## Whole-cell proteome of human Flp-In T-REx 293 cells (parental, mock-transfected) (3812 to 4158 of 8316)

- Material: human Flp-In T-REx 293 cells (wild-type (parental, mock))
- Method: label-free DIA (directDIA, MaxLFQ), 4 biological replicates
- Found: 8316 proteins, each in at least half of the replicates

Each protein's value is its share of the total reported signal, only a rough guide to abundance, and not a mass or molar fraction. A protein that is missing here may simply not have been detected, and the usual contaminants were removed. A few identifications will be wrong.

Rank	Symbol	Name	Abundance (ppm)
3812	SRI	Sorcin	16
3813	SNAPC4	snRNA-activating protein complex subunit 4	16
3814	C2CD2L	Phospholipid transfer protein C2CD2L	16
3815	MTX1	Metaxin-1	16
3816	ERGIC1	Endoplasmic reticulum-Golgi intermediate compartment protein 1	16
3817	CDIPT	CDP-diacylglycerol--inositol 3-phosphatidyltransferase	16
3818	CCNH	Cyclin-H	16
3819	NDFIP1	NEDD4 family-interacting protein 1	16
3820	ZSWIM8	Zinc finger SWIM domain-containing protein 8	16
3821	TAF1	Transcription initiation factor TFIID subunit 1	16
3822	PSEN2	Presenilin-2	16
3823	MAN2B1	Lysosomal alpha-mannosidase	16
3824	CEP41	Centrosomal protein of 41 kDa	16
3825	CYP20A1	Cytochrome P450 20A1	16
3826	VTA1	Vacuolar protein sorting-associated protein VTA1 homolog	16
3827	AKT2	RAC-beta serine/threonine-protein kinase	16
3828	POLR3E	DNA-directed RNA polymerase III subunit RPC5	16
3829	MCU	Calcium uniporter protein, mitochondrial	16
3830	TRIM13	E3 ubiquitin-protein ligase TRIM13	16
3831	ADD2	Beta-adducin	16
3832	TRIM4	E3 ubiquitin-protein ligase TRIM4	16
3833	MAX	Protein max	16
3834	MELK	Maternal embryonic leucine zipper kinase	16
3835	MAPRE2	Microtubule-associated protein RP/EB family member 2	16
3836	GTF2E1	General transcription factor IIE subunit 1	16
3837	HMGCR	3-hydroxy-3-methylglutaryl-coenzyme A reductase	16
3838	TAOK2	Serine/threonine-protein kinase TAO2	16
3839	CDC42BPB	Serine/threonine-protein kinase MRCK beta	16
3840	FLYWCH1	FLYWCH-type zinc finger-containing protein 1	16
3841	ACYP2	Acylphosphatase-2	16
3842	ATG5	Autophagy protein 5	16
3843	ATP7B	Copper-transporting ATPase 2	16
3844	ZKSCAN8	Zinc finger protein with KRAB and SCAN domains 8	16
3845	ELOVL5	Very long chain fatty acid elongase 5	16
3846	TBC1D24	TBC1 domain family member 24	16
3847	STXBP1	Syntaxin-binding protein 1	16
3848	BUD23	18S rRNA (guanine-N(7))-methyltransferase	16
3849	CEMIP2	Cell surface hyaluronidase CEMIP2	16
3850	GINS3	DNA replication complex GINS protein PSF3	16
3851	CPT1A	Carnitine O-palmitoyltransferase 1, liver isoform	16
3852	MAP3K20	Mitogen-activated protein kinase kinase kinase 20	16
3853	CELF1	CUGBP Elav-like family member 1	16
3854	ERCC6	DNA excision repair protein ERCC-6	16
3855	GBE1	1,4-alpha-glucan-branching enzyme	16
3856	KANSL1	KAT8 regulatory NSL complex subunit 1	16
3857	ZCCHC7	Zinc finger CCHC domain-containing protein 7	16
3858	P4HA2	Prolyl 4-hydroxylase subunit alpha-2	16
3859	RBM45	RNA-binding protein 45	16
3860	ANKZF1	tRNA endonuclease ANKZF1	16
3861	ZNF592	Zinc finger protein 592	16
3862	UBN2	Ubinuclein-2	16
3863	ASB6	Ankyrin repeat and SOCS box protein 6	16
3864	MECOM	Histone-lysine N-methyltransferase MECOM	16
3865	TMEM131	Transmembrane protein 131	16
3866	RAD51C	DNA repair protein RAD51 homolog 3	16
3867	AKR7A2	Aflatoxin B1 aldehyde reductase member 2	16
3868	NRIP1	Nuclear receptor-interacting protein 1	16
3869	PNPLA6	Patatin-like phospholipase domain-containing protein 6	16
3870	SIL1	Nucleotide exchange factor SIL1	16
3871	COQ8B	Atypical kinase COQ8B, mitochondrial	16
3872	P3H3	Prolyl 3-hydroxylase 3	16
3873	DCTD	Deoxycytidylate deaminase	16
3874	HOXA13	Homeobox protein Hox-A13	16
3875	OSGEPL1	tRNA N6-adenosine threonylcarbamoyltransferase, mitochondrial	16
3876	UQCC1	Ubiquinol-cytochrome c reductase complex assembly factor 1	16
3877	NBAS	NBAS subunit of NRZ tethering complex	16
3878	EMSY	BRCA2-interacting transcriptional repressor EMSY	16
3879	DNAJB14	DnaJ homolog subfamily B member 14	16
3880	TRMT5	tRNA (guanine(37)-N(1))-methyltransferase	16
3881	BMI1	Polycomb complex protein BMI-1	16
3882	ZWILCH	Protein zwilch homolog	16
3883	ARL6	ADP-ribosylation factor-like protein 6	16
3884	NUS1	Dehydrodolichyl diphosphate synthase complex subunit NUS1	15
3885	ACTR8	Actin-related protein 8	15
3886	CC2D1B	Coiled-coil and C2 domain-containing protein 1B	15
3887	STAT5B	Signal transducer and activator of transcription 5B	15
3888	RMC1	Regulator of MON1-CCZ1 complex	15
3889	SMG1	Serine/threonine-protein kinase SMG1	15
3890	DCLK1	Serine/threonine-protein kinase DCLK1	15
3891	ANKRD46	Ankyrin repeat domain-containing protein 46	15
3892	ZBTB11	Zinc finger and BTB domain-containing protein 11	15
3893	RBSN	Rabenosyn-5	15
3894	CDK13	Cyclin-dependent kinase 13	15
3895	DHCR24	Delta(24)-sterol reductase	15
3896	POLB	DNA polymerase beta	15
3897	NUDT15	Nucleotide triphosphate diphosphatase NUDT15	15
3898	CENPM	Centromere protein M	15
3899	PMS1	PMS1 protein homolog 1	15
3900	ATG2B	Autophagy-related protein 2 homolog B	15
3901	TSEN2	tRNA-splicing endonuclease subunit Sen2	15
3902	TJAP1	Tight junction-associated protein 1	15
3903	CHD2	Chromodomain-helicase-DNA-binding protein 2	15
3904	HOXD13	Homeobox protein Hox-D13	15
3905	PUM2	Pumilio homolog 2	15
3906	NEDD1	Protein NEDD1	15
3907	NDE1	Nuclear distribution protein nudE homolog 1	15
3908	HAUS8	HAUS augmin-like complex subunit 8	15
3909	TAP2	Antigen peptide transporter 2	15
3910	NUDCD3	NudC domain-containing protein 3	15
3911	MOCS3	Adenylyltransferase and sulfurtransferase MOCS3	15
3912	CERT1	Ceramide transfer protein	15
3913	NFXL1	NF-X1-type zinc finger protein NFXL1	15
3914	EFHD1	EF-hand domain-containing protein D1	15
3915	REXO1	RNA exonuclease 1 homolog	15
3916	CST3	Cystatin-C	15
3917	STAM	Signal transducing adapter molecule 1	15
3918	SH3BP4	SH3 domain-binding protein 4	15
3919	TAP1	Antigen peptide transporter 1	15
3920	SERINC1	Serine incorporator 1	15
3921	DIS3L	DIS3-like exonuclease 1	15
3922	FARS2	Phenylalanine--tRNA ligase, mitochondrial	15
3923	METTL16	RNA N(6)-adenosine-methyltransferase METTL16	15
3924	ELP2	Elongator complex protein 2	15
3925	MIS18BP1	Mis18-binding protein 1	15
3926	POFUT1	GDP-fucose protein O-fucosyltransferase 1	15
3927	LYN	Tyrosine-protein kinase Lyn	15
3928	USP13	Ubiquitin carboxyl-terminal hydrolase 13	15
3929	ARMC1	Armadillo repeat-containing protein 1	15
3930	SNX30	Sorting nexin-30	15
3931	NDUFA8	NADH dehydrogenase [ubiquinone] 1 alpha subcomplex subunit 8	15
3932	TMEM237	Transmembrane protein 237	15
3933	REPS1	RalBP1-associated Eps domain-containing protein 1	15
3934	ZNHIT2	Zinc finger HIT domain-containing protein 2	15
3935	NR3C1	Glucocorticoid receptor	15
3936	DAPK3	Death-associated protein kinase 3	15
3937	AGO1	Protein argonaute-1	15
3938	USP42	Ubiquitin carboxyl-terminal hydrolase 42	15
3939	TNRC6B	Trinucleotide repeat-containing gene 6B protein	15
3940	ARHGEF26	Rho guanine nucleotide exchange factor 26	15
3941	SFXN2	Sideroflexin-2	15
3942	WIPI2	WD repeat domain phosphoinositide-interacting protein 2	15
3943	MIDEAS	Mitotic deacetylase-associated SANT domain protein	15
3944	CD276	CD276 antigen	15
3945	XRN1	5'-3' exoribonuclease 1	15
3946	GON4L	GON-4-like protein	15
3947	FAM171A1	Protein FAM171A1	15
3948	MPC2	Mitochondrial pyruvate carrier 2	15
3949	ZNG1B/ZNG1A	Zinc-regulated GTPase metalloprotein activator 1B	15
3950	TRAPPC9	Trafficking protein particle complex subunit 9	15
3951	TSC2	Tuberin	15
3952	TRIM41	E3 ubiquitin-protein ligase TRIM41	15
3953	ACO1	Cytoplasmic aconitate hydratase	15
3954	KCTD10	BTB/POZ domain-containing adapter for CUL3-mediated RhoA degradation protein 3	15
3955	OFD1	Centriole and centriolar satellite protein OFD1	15
3956	ZNF830	Zinc finger protein 830	15
3957	CACHD1	VWFA and cache domain-containing protein 1	15
3958	STK10	Serine/threonine-protein kinase 10	15
3959	SLC39A6	Zinc transporter ZIP6	15
3960	ADAM9	Disintegrin and metalloproteinase domain-containing protein 9	15
3961	CTU1	Cytoplasmic tRNA 2-thiolation protein 1	15
3962	OSBPL2	Oxysterol-binding protein-related protein 2	15
3963	GNA13	Guanine nucleotide-binding protein subunit alpha-13	15
3964	MRTFA	Myocardin-related transcription factor A	15
3965	NTMT1	N-terminal Xaa-Pro-Lys N-methyltransferase 1	15
3966	ASPSCR1	Tether containing UBX domain for GLUT4	15
3967	HOXA5	Homeobox protein Hox-A5	15
3968	CROT	Peroxisomal carnitine O-octanoyltransferase	15
3969	FOXK2	Forkhead box protein K2	15
3970	CHMP1A	Charged multivesicular body protein 1a	15
3971	RASAL2	Ras GTPase-activating protein nGAP	15
3972	COG8	Conserved oligomeric Golgi complex subunit 8	15
3973	NEDD4L	E3 ubiquitin-protein ligase NEDD4-like	15
3974	ASPM	Abnormal spindle-like microcephaly-associated protein	15
3975	GARRE1	Granule associated Rac and RHOG effector protein 1	15
3976	FYCO1	FYVE and coiled-coil domain-containing protein 1	15
3977	FASTKD3	FAST kinase domain-containing protein 3, mitochondrial	15
3978	DUSP3	Dual specificity protein phosphatase 3	15
3979	MAGT1	Dolichyl-diphosphooligosaccharide--protein glycosyltransferase subunit MAGT1	15
3980	MED24	Mediator of RNA polymerase II transcription subunit 24	15
3981	TMEM165	Putative divalent cation/proton antiporter TMEM165	15
3982	ELMO2	Engulfment and cell motility protein 2	15
3983	NPAT	Protein NPAT	15
3984	UBTD2	Ubiquitin domain-containing protein 2	15
3985	MIOS	GATOR2 complex protein MIOS	15
3986	C1orf226	Uncharacterized protein C1orf226	14
3987	PSME4	Proteasome activator complex subunit 4	14
3988	RAD54B	DNA repair and recombination protein RAD54B	14
3989	UACA	Uveal autoantigen with coiled-coil domains and ankyrin repeats	14
3990	TP53BP2	Apoptosis-stimulating of p53 protein 2	14
3991	DHX34	Probable ATP-dependent RNA helicase DHX34	14
3992	MASTL	Serine/threonine-protein kinase greatwall	14
3993	SQLE	Squalene monooxygenase	14
3994	COPS6	COP9 signalosome complex subunit 6	14
3995	ZC3H10	Zinc finger CCCH domain-containing protein 10	14
3996	F13A1	Coagulation factor XIII A chain	14
3997	SNAP47	Synaptosomal-associated protein 47	14
3998	PIP4K2C	Phosphatidylinositol 5-phosphate 4-kinase type-2 gamma	14
3999	SIN3B	Paired amphipathic helix protein Sin3b	14
4000	USP28	Ubiquitin carboxyl-terminal hydrolase 28	14
4001	ANKRD28	Serine/threonine-protein phosphatase 6 regulatory ankyrin repeat subunit A	14
4002	SMARCD3	SWI/SNF-related matrix-associated actin-dependent regulator of chromatin subfamily D member 3	14
4003	TMEM38B	Trimeric intracellular cation channel type B	14
4004	MED17	Mediator of RNA polymerase II transcription subunit 17	14
4005	PLEKHA7	Pleckstrin homology domain-containing family A member 7	14
4006	TRIM56	E3 ubiquitin-protein ligase TRIM56	14
4007	RAB31	Ras-related protein Rab-31	14
4008	COCH	Cochlin	14
4009	BTBD2	BTB/POZ domain-containing protein 2	14
4010	PRKAG1	5'-AMP-activated protein kinase subunit gamma-1	14
4011	PAK2	Serine/threonine-protein kinase PAK 2	14
4012	MIA2	Melanoma inhibitory activity protein 2	14
4013	SIRPA	Tyrosine-protein phosphatase non-receptor type substrate 1	14
4014	SUN2	SUN domain-containing protein 2	14
4015	MAPK9	Mitogen-activated protein kinase 9	14
4016	BRIP1	Fanconi anemia group J protein	14
4017	PPP2R2D	Serine/threonine-protein phosphatase 2A 55 kDa regulatory subunit B delta isoform	14
4018	CSRP1	Cysteine and glycine-rich protein 1	14
4019	RECQL4	ATP-dependent DNA helicase Q4	14
4020	DYRK1A	Dual specificity tyrosine-phosphorylation-regulated kinase 1A	14
4021	HMG20B	SWI/SNF-related matrix-associated actin-dependent regulator of chromatin subfamily E member 1-related	14
4022	GDPD1	Lysophospholipase D GDPD1	14
4023	GTF2H3	General transcription factor IIH subunit 3	14
4024	FAM234B	Protein FAM234B	14
4025	RADX	RPA-related protein RADX	14
4026	KIF15	Kinesin-like protein KIF15	14
4027	PCK2	Phosphoenolpyruvate carboxykinase [GTP], mitochondrial	14
4028	ANO6	Anoctamin-6	14
4029	PXK	PX domain-containing protein kinase-like protein	14
4030	GPRIN1	G protein-regulated inducer of neurite outgrowth 1	14
4031	CCDC9	Coiled-coil domain-containing protein 9	14
4032	MBIP	MAP3K12-binding inhibitory protein 1	14
4033	IBTK	Inhibitor of Bruton tyrosine kinase	14
4034	ASXL2	Putative Polycomb group protein ASXL2	14
4035	SP1	Transcription factor Sp1	14
4036	INO80	Chromatin-remodeling ATPase INO80	14
4037	COX11	Cytochrome c oxidase assembly protein COX11, mitochondrial	14
4038	ATE1	Arginyl-tRNA--protein transferase 1	14
4039	FBXO9	F-box only protein 9	14
4040	GAR1	H/ACA ribonucleoprotein complex subunit 1	14
4041	ZMAT5	Zinc finger matrin-type protein 5	14
4042	KAT14	Cysteine-rich protein 2-binding protein	14
4043	SPECC1	Cytospin-B	14
4044	EPC1	Enhancer of polycomb homolog 1	14
4045	SLC35A2	UDP-galactose translocator	14
4046	UBLCP1	Ubiquitin-like domain-containing CTD phosphatase 1	14
4047	FMNL2	Formin-like protein 2	14
4048	ZNF483	Zinc finger protein 483	14
4049	SCAI	Protein SCAI	14
4050	TCF25	Ribosome quality control complex subunit TCF25	14
4051	GRB10	Growth factor receptor-bound protein 10	14
4052	LRCH1	Leucine-rich repeat and calponin homology domain-containing protein 1	14
4053	UBQLN4	Ubiquilin-4	14
4054	TSNAX	Translin-associated protein X	14
4055	UBE4B	Ubiquitin conjugation factor E4 B	14
4056	C1GALT1C1	C1GALT1-specific chaperone 1	14
4057	PDCL	Phosducin-like protein	14
4058	DVL1	Segment polarity protein dishevelled homolog DVL-1	14
4059	FIBP	Acidic fibroblast growth factor intracellular-binding protein	14
4060	THEM6	Protein THEM6	14
4061	BZW2	eIF5-mimic protein 1	14
4062	NEDD4	E3 ubiquitin-protein ligase NEDD4	14
4063	JMJD6	Bifunctional arginine demethylase and lysyl-hydroxylase JMJD6	14
4064	MBOAT1	Membrane-bound glycerophospholipid O-acyltransferase 1	14
4065	SALL2	Sal-like protein 2	14
4066	NCOR2	Nuclear receptor corepressor 2	14
4067	SPIN1	Spindlin-1	14
4068	SLC30A7	Zinc transporter 7	14
4069	PIK3R2	Phosphatidylinositol 3-kinase regulatory subunit beta	14
4070	BORCS5	BLOC-1-related complex subunit 5	14
4071	CDC25C	M-phase inducer phosphatase 3	14
4072	KCTD3	BTB/POZ domain-containing protein KCTD3	14
4073	SCLY	Selenocysteine lyase	14
4074	PPHLN1	Periphilin-1	14
4075	HSDL1	Inactive hydroxysteroid dehydrogenase-like protein 1	14
4076	RCCD1	RCC1 domain-containing protein 1	14
4077	RETSAT	All-trans-retinol 13,14-reductase	14
4078	ZNF426	Zinc finger protein 426	14
4079	KEAP1	Kelch-like ECH-associated protein 1	14
4080	KDM5B	Lysine-specific demethylase 5B	14
4081	CZIB	CXXC motif containing zinc binding protein	14
4082	JMJD1C	Probable JmjC domain-containing histone demethylation protein 2C	14
4083	PMVK	Phosphomevalonate kinase	14
4084	CABIN1	Calcineurin-binding protein cabin-1	14
4085	KIAA1143	Uncharacterized protein KIAA1143	14
4086	PRR11	Proline-rich protein 11	14
4087	ALG1	Chitobiosyldiphosphodolichol beta-mannosyltransferase	14
4088	NCKIPSD	NCK-interacting protein with SH3 domain	14
4089	PAAT	ATPase PAAT	14
4090	CNTN1	Contactin-1	14
4091	OSGEP	tRNA N6-adenosine threonylcarbamoyltransferase	14
4092	GINS4	DNA replication complex GINS protein SLD5	14
4093	TBC1D9B	TBC1 domain family member 9B	14
4094	PPP1R12C	Protein phosphatase 1 regulatory subunit 12C	14
4095	EDEM3	ER degradation-enhancing alpha-mannosidase-like protein 3	14
4096	RAPH1	Ras-associated and pleckstrin homology domains-containing protein 1	14
4097	RELCH	RAB11-binding protein RELCH	14
4098	AGPAT4	1-acyl-sn-glycerol-3-phosphate acyltransferase delta	14
4099	FASTKD5	FAST kinase domain-containing protein 5, mitochondrial	14
4100	RCOR3	REST corepressor 3	14
4101	SAPCD2	Suppressor APC domain-containing protein 2	13
4102	VPS41	Vacuolar protein sorting-associated protein 41 homolog	13
4103	MAPRE1	Microtubule-associated protein RP/EB family member 1	13
4104	CNTN3	Contactin-3	13
4105	FOXP4	Forkhead box protein P4	13
4106	PRR12	Proline-rich protein 12	13
4107	SHPRH	E3 ubiquitin-protein ligase SHPRH	13
4108	UCKL1	Uridine-cytidine kinase-like 1	13
4109	RRN3	RNA polymerase I-specific transcription initiation factor RRN3	13
4110	HACD2	Very-long-chain (3R)-3-hydroxyacyl-CoA dehydratase 2	13
4111	TCTN3	Tectonic-3	13
4112	FERMT1	Fermitin family homolog 1	13
4113	INSR	Insulin receptor	13
4114	DOT1L	Histone-lysine N-methyltransferase, H3 lysine-79 specific	13
4115	LATS1	Serine/threonine-protein kinase LATS1	13
4116	PHF20L1	PHD finger protein 20-like protein 1	13
4117	ENTR1	Endosome-associated-trafficking regulator 1	13
4118	MAN1B1	Endoplasmic reticulum mannosyl-oligosaccharide 1,2-alpha-mannosidase	13
4119	GSTK1	Glutathione S-transferase kappa 1	13
4120	BAHD1	Bromo adjacent homology domain-containing 1 protein	13
4121	PIH1D1	PIH1 domain-containing protein 1	13
4122	LMTK2	Serine/threonine-protein kinase LMTK2	13
4123	TMEM163	Transmembrane protein 163	13
4124	DVL3	Segment polarity protein dishevelled homolog DVL-3	13
4125	RFLNB	Refilin-B	13
4126	SYNE1	Nesprin-1	13
4127	MTMR9	Myotubularin-related protein 9	13
4128	CETN3	Centrin-3	13
4129	HERC4	Probable E3 ubiquitin-protein ligase HERC4	13
4130	KIRREL1	Kin of IRRE-like protein 1	13
4131	ZNF689	Zinc finger protein 689	13
4132	VPS33B	Vacuolar protein sorting-associated protein 33B	13
4133	JADE1	Protein Jade-1	13
4134	HOXC11	Homeobox protein Hox-C11	13
4135	BRWD1	Bromodomain and WD repeat-containing protein 1	13
4136	SLC25A15	Mitochondrial ornithine transporter 1	13
4137	POLR3D	DNA-directed RNA polymerase III subunit RPC4	13
4138	SKA3	Spindle and kinetochore-associated protein 3	13
4139	SSX2IP	Afadin- and alpha-actinin-binding protein	13
4140	ZNF8	Zinc finger protein 8	13
4141	COG3	Conserved oligomeric Golgi complex subunit 3	13
4142	QSOX1	Sulfhydryl oxidase 1	13
4143	NFYC	Nuclear transcription factor Y subunit gamma	13
4144	MRPL19	Large ribosomal subunit protein bL19m	13
4145	STAMBP	STAM-binding protein	13
4146	IRGQ	Immunity-related GTPase family Q protein	13
4147	GOLGA7	Golgin subfamily A member 7	13
4148	FBN2	Fibrillin-2	13
4149	REEP3	Receptor expression-enhancing protein 3	13
4150	EIF2B2	Translation initiation factor eIF2B subunit beta	13
4151	SNCA	Alpha-synuclein	13
4152	GALNT3	Polypeptide N-acetylgalactosaminyltransferase 3	13
4153	PTPN14	Tyrosine-protein phosphatase non-receptor type 14	13
4154	PTPA	Serine/threonine-protein phosphatase 2A activator	13
4155	HPS6	BLOC-2 complex member HPS6	13
4156	KDSR	3-ketodihydrosphingosine reductase	13
4157	FSD1	Fibronectin type III and SPRY domain-containing protein 1	13
4158	CEP85	Centrosomal protein of 85 kDa	13